EPRS1 (Glutamate--tRNA ligase), Felis catus

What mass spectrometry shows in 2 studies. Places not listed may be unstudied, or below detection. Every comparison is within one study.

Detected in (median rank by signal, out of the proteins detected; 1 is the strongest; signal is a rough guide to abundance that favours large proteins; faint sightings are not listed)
- renal cortex | rank 240 of 2600 (1 study)
- renal medulla | rank 320 of 2400 (1 study)
- oocytes | rank 710 of 3200 (1 study)